== Polar metabolites in human glioma cell lines ==

Glioma cell lines, derived from brain tumours of glial origin, were grown in DMEM with fetal bovine serum, washed in cold saline and extracted with cold 80% methanol. Polar metabolites were measured by hydrophilic interaction chromatography and positive-mode triple-quadrupole mass spectrometry, with many lines pooled.

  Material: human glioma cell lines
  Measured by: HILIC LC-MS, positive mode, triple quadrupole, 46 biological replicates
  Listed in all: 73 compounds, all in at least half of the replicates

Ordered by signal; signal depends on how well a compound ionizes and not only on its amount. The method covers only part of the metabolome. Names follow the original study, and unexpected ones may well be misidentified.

Rank,Compound
1,Phenylalanine
2,Isoleucine
3,Proline
4,Leucine
5,Glutamine
6,Choline
7,1-Methylnicotinamide
8,Betaine
9,Creatine
10,Glutamic acid
11,CAR 2:0
12,Arginine
13,Histidine
14,Valine
15,Thiamine
16,Lysine
17,Carnitine
18,CAR 3:0
19,Creatinine
20,Gamma-butyrobetaine
21,Pyroglutamic acid
22,Putrescine
23,Threonine
24,Tryptophan
25,Ornithine
26,Glycerophosphocholine
27,Taurine
28,Butyrylcarnitine or Isobutyrylcarnitine
29,Valerylcarnitine or Isovalerylcarnitine or 2-Methylbutyroylcarnitine
30,Alanine
31,Methionine
32,Nicotinamide
33,Aspartic acid
34,Tyrosine
35,Serine
36,Hydroxyproline
37,Symmetric dimethylarginine or Asymmetric dimethylarginine
38,Asparagine
39,Allantoin
40,Dimethylglycine
41,2'-Deoxycytidine
42,Adenosine
43,N-Carbamoyl-beta-alanine
44,GABA
45,Carnosine
46,beta-Alanine
47,Methionine sulfoxide
48,Citrulline
49,Thymidine
50,CAR 3:0;DC
51,NMMA
52,Kynurenic acid
53,Xanthosine
54,CAR 16:0
55,2'-Deoxyadenosine
56,CAR 6:0
57,Glycine
58,Serotonin
59,CAR 18:1
60,Homocysteine
61,Hexose
62,Anthranilic acid
63,CAR 18:0
64,S-Adenosylhomocysteine
65,CAR 14:0
66,Sarcosine
67,Pipecolic acid
68,Acetylglycine
69,Heptanoylcarnitine
70,CAR 12:0
71,Anserine
72,5-Hydroxyindoleacetic acid
73,CAR 20:4

Essential amino acids (phenylalanine, isoleucine, leucine) lead together with proline and glutamine, and 1-methylnicotinamide, the nicotinamide N-methyltransferase product, ranks within the top ten. Intensities depend on ionization, so glycine and hexose appear lower than their likely cellular levels.